## palmitoyl-protein hydrolase (LYPLA2) in Sus scrofa [I3LHP2]

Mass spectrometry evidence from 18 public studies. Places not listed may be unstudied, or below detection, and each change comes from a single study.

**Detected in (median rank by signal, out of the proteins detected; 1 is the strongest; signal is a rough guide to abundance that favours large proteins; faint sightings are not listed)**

- distal colon | no. 980 of 3200 (1 study)
- pancreas | no. 1500 of 6500 (2 studies, 1100 to 1900)
- pancreatic ductal organoids | no. 1800 of 8300 (1 study)
- proximal colon | no. 1200 of 3500 (1 study)
- peripheral blood mononuclear cells | no. 1200 of 2800 (1 study)
- liver | no. 1700 of 5600 (1 study)
- cerebral cortex | no. 1600 of 4600 (1 study)
- heart left ventricle | no. 1600 of 3500 (1 study)
- right ventricle | no. 1900 of 5000 (1 study)
- left ventricle | no. 1900 of 5000 (1 study)
- airway leukocytes | no. 1300 of 2400 (1 study)
- lung | no. 2000 of 4600 (1 study)
- caudate nucleus | no. 2100 of 5100 (1 study)
- right atrium | no. 2200 of 5200 (1 study)
- left atrium | no. 2200 of 5200 (1 study)
- lung lower lobe | no. 2000 of 3200 (1 study)
- lung upper lobe | no. 2000 of 2900 (1 study)
- granulosa cells | no. 2700 of 4300 (1 study)
- endometrium | no. 3100 of 5100 (1 study)
- longissimus dorsi muscle | no. 3200 of 5100 (1 study)
- lung | no. 3900 of 6100 (1 study)
- pituitary gland | no. 4400 of 6400 (1 study)

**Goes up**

- 6 months vs 0 months old, small-body Lijiang pigs [longissimus dorsi muscle of small-body Lijiang pigs]: 1.8× (n=3)

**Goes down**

- Duchenne muscular dystrophy model (DMD exon 52 deletion) vs wild type [skeletal muscle (tibialis cranialis) of 3.5-month-old pigs]: 1.6× (n=3)